== Arl2bp (ADP-ribosylation factor-like protein 2-binding protein), Mus musculus ==

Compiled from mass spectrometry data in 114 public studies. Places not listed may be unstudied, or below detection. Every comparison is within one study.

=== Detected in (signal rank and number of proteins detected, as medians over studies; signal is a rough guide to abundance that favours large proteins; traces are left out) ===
- round spermatids  rank 1300 of 6100 (2 studies, 1000 to 1600)
- spinal cord stem cell cultures  rank 1700 of 7700 (1 study)
- cortex  rank 2000 of 6700 (1 study)
- lens fiber cells  rank 1200 of 2300 (1 study)
- midbrain  rank 1900 of 5100 (1 study)
- testis  rank 2000 of 5500 (8 studies, middle half 1600 to 3600)
- Hepa 1-6 cells  rank 1900 of 4500 (1 study)
- pancreatic cancer organoids  rank 2000 of 5100 (1 study)
- pancreatic epithelial cells  rank 2300 of 5400 (1 study)
- lens  rank 1800 of 3100 (2 studies, 1600 to 2000)
- Th2 cells  rank 2800 of 7200 (1 study)
- C2C12 myotubes  rank 2100 of 3600 (1 study)
- brain endothelial cells  rank 3200 of 7200 (1 study)
- spinal cord  rank 3300 of 6900 (1 study)
- B16 cells  rank 3000 of 5600 (1 study)
- retina  rank 3000 of 5400 (4 studies, 1600 to 4200)
- hepatoma cells  rank 3900 of 8600 (1 study)
- ovary  rank 3700 of 7900 (1 study)
- intestine  rank 3700 of 7800 (2 studies, 2900 to 4500)
- cortical cultures  rank 2800 of 4200 (1 study)
- embryonic cerebral cortex  rank 3400 of 6200 (2 studies, 2900 to 4000)
- cerebellum  rank 3800 of 7000 (2 studies, 3100 to 4500)
- sciatic nerve  rank 3800 of 7000 (3 studies, 2700 to 4100)
- hippocampus  rank 3900 of 7000 (4 studies, 2000 to 5000)
- brain  rank 4000 of 7400 (7 studies, 98 to 6400)
- cytotoxic T cells  rank 3800 of 6600 (1 study)
- calvarial osteoblasts  rank 3200 of 4800 (1 study)
- dorsal root ganglion  rank 4400 of 8800 (2 studies, 3700 to 5100)
- B cells  rank 4100 of 7500 (1 study)
- gonadal adipose tissue  rank 3800 of 6400 (1 study)
- hypothalamus  rank 3900 of 6700 (2 studies, 3800 to 3900)
- astrocytes  rank 3800 of 6200 (1 study)
- lung  rank 4200 of 7700 (6 studies, 2700 to 6000)
- embryonic stem cells  rank 3800 of 6100 (5 studies, 2500 to 5100)
- C2C12 cells  rank 4100 of 7200 (1 study)
- forebrain  rank 4200 of 7600 (1 study)
- thalamus  rank 4600 of 8800 (1 study)
- kidney  rank 4300 of 7500 (2 studies, 3600 to 4900)
- BV-2 cells  rank 4500 of 8100 (1 study)
- skeletal muscle  rank 4400 of 7500 (2 studies, 3300 to 5500)
- NIH-3T3 cells  rank 4200 of 6800 (1 study)
- Ba/F3 cells  rank 3800 of 5700 (1 study)
- bEnd.3 cells  rank 3800 of 5600 (1 study)
- subcutaneous white adipose tissue  rank 4000 of 6100 (1 study)
- BMA3.1A7 cells  rank 3800 of 5500 (1 study)
- cerebral cortex  rank 4400 of 7500 (2 studies, 3300 to 5600)
- LLC cells  rank 3800 of 5500 (1 study)
- fibroblasts  rank 4600 of 7900 (1 study)
- embryo head  rank 4500 of 7400 (1 study)
- neuroblastoma tumor  rank 4800 of 8200 (2 studies, 3100 to 6500)
- NSC-34 cells  rank 4200 of 6300 (1 study)
- spleen  rank 4800 of 7900 (4 studies, 4400 to 5600)
- CD8+ T cells  rank 4500 of 7100 (3 studies, 4100 to 4800)
- B16-F10 cells  rank 4700 of 7400 (1 study)
- hematopoietic progenitor cells  rank 4400 of 6600 (1 study)
- mast cells  rank 4400 of 6600 (1 study)
- pancreatic islets  rank 4600 of 7200 (2 studies, 3800 to 5500)
- embryonic fibroblasts  rank 4600 of 6900 (7 studies, 3600 to 5400)
- pluripotent stem cells  rank 4800 of 7000 (1 study)
- somites  rank 5100 of 7500 (1 study)
- blood progenitor cells  rank 5300 of 8300 (1 study)
- anterior presomitic mesoderm  rank 5200 of 7500 (1 study)
- glomeruli  rank 6000 of 9700 (1 study)
- colon  rank 6000 of 9400 (2 studies, 5800 to 6200)
- IMG microglial cells  rank 5600 of 8100 (1 study)

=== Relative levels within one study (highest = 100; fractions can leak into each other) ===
- paw skin 100, dorsal root ganglion 46, dorsal spinal cord 40
- fractions of neural stem cells: cytosol 100, whole 46, nucleus 8

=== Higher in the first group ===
- Acly shRNA knockdown vs control — mouse C3H10T1/2 cells — 2x (n=3)
- Lonp1 siRNA knockdown (48 h) vs non-targeting siRNA — immortalized mouse embryonic fibroblasts — quantified only in LONP1 KD (n=3)
- high-fat diet-induced obesity vs chow-fed control — inguinal white adipose tissue of adult male C57BL/6J mice — 2.2x (n=5)
- IL-4 vs untreated — cultured primary mouse mast cells — 1.6x (n=4)
- IgE and IL-4 vs untreated — cultured primary mouse mast cells — 1.8x (n=4)
- IL-4 and IL-33 vs untreated — cultured primary mouse mast cells — 1.8x (n=4)
- Pkp2 conditional knockout vs control — right ventricle of mice — 1.3x (n=5)
- early pachytene vs zygotene spermatocytes — sorted male germ cells from mouse testis — 3.5x (n=3)

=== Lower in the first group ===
- LPS and IL-4 (24 h) vs naive — CD19+ B cells sorted from lymph nodes of adult C57BL/6 mice — 2.2x (n=3)
- TLR9 ligand added vs none, in Rock1 knockout B cells stimulated with anti-IgM and anti-CD40 — splenic CD23+ B cells from mice, purified and stimulated in vitro — 1.3x (n=4)
- 4 weeks vs 1 week of age — brain of C57BL/6J mice — 1.6x (n=9)
- CD3/CD28 activation for 24 h vs non-stimulated, empty vector — primary CD4+ T cells from mice transduced with an empty vector — 1.7x (n=4)
- CD3/CD28 activation for 48 h vs non-stimulated, empty vector — primary CD4+ T cells from mice transduced with an empty vector — 2.3x (n=4)
- CD3/CD28 stimulation for 48 h vs not stimulated, Foxk1 knockout — CD8+ T cells from wild-type mice — 1.7x (n=4)
- CYLD-deficient vs wild-type, day 3 of reprogramming — mouse embryonic fibroblasts and early iPSC colonies during reprogramming with Yamanaka factors — 3x (n=3)
- CYLD-deficient vs wild-type, day 4 of reprogramming — mouse embryonic fibroblasts and early iPSC colonies during reprogramming with Yamanaka factors — 4.6x (n=3)
- CMTR1 conditional knockout (Emx1-Cre) vs wild type — hippocampus of 10-week-old male mice — 1.4x (n=4)
- LPS (24 h) vs untreated, in wild type cells — immortalized adult-derived mouse microglial (IMG) cells — 1.6x (n=3)
- LPS (24 h) vs untreated, in Kdm5b knockout cells — immortalized adult-derived mouse microglial (IMG) cells — 1.7x (n=3)
- 4 weeks vs 1 week of age — kidney of C57BL/6J mice — 1.9x (n=10)
- Slc6a6 (TauT) knockout vs wild type — Lin-negative leukemia stem cells sorted from spleens of leukemic mice — 1.7x (n=5)
- 450 mOsm/l medium vs 350 mOsm/l control, both at 37 °C — quiescent primary lung fibroblasts from mice, grown to confluence in culture — 1.3x (n=2)
- osmotic stress (sucrose 450 mosm/L, 24 h) vs control medium, both mock transfected — mouse embryonic fibroblast (MEF) cells — quantified only in mock control (n=5)
- osmotic stress (sucrose 450 mosm/L, 24 h) vs control medium, both Bpgm knockdown — mouse embryonic fibroblast (MEF) cells — quantified only in siBPGM control (n=5)
- CpG vs mock — MutuDC dendritic cell line from mouse — 1.8x (n=3)
- human aromatase overexpression (AROM+) vs wild type — testis of 11-month-old male mice — 2.2x (n=3)
- Mov10l1 conditional knockout vs littermate control — testes of adult mice — 1.6x (n=5)

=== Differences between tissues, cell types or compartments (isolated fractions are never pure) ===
- nucleus vs whole cell input — mouse neural stem cells — 5.2x lower (n=4)
- nucleus vs cytosol — mouse neural stem cells — 12x lower (n=4)